At1g44820 – At1g44820 in Arabidopsis thaliana [AT1G44820]

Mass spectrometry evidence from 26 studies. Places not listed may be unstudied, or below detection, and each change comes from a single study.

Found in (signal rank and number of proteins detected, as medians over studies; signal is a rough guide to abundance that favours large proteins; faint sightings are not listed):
  leaf epidermis | no. 1300 of 3700 (1 study)
  root | no. 2000 of 6600 (5 studies, 1100 to 3700)
  leaf epidermis (Arabidopsis thaliana with Fusarium graminearum) | no. 1500 of 3600 (1 study)
  seed | no. 2300 of 7800 (1 study)
  leaf | no. 1500 of 3000 (5 studies, 1200 to 1800)
  dry seed | no. 1500 of 2800 (1 study)
  seedling | no. 2600 of 5800 (7 studies, 1300 to 3700)
  whole plant | no. 2500 of 4900 (3 studies, 1000 to 3100)
  cultured cells | no. 2600 of 5100 (2 studies, 1000 to 4300)
  cell suspension culture | no. 2800 of 4800 (1 study)
  shoot | no. 4100 of 6100 (2 studies, 4000 to 4200)

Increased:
  nitrogen starvation vs control with nitrogen [Arabidopsis thaliana Col-0 plants]: 1.6× (n=4)
  nitrogen starvation vs control with nitrogen, in atg5 knockout [Arabidopsis thaliana plants]: 2.3× (n=4)
  carbon starvation vs control with carbon, in atg7 knockout [Arabidopsis thaliana plants]: 1.5× (n=4)
  nitrogen starvation vs control with nitrogen, in atg7 knockout [Arabidopsis thaliana plants]: 3× (n=4); this study has 2 more such comparisons

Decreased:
  pNHP2 line vs wild type [leaves of 28-day-old Arabidopsis thaliana plants]: 1.5× (n=3)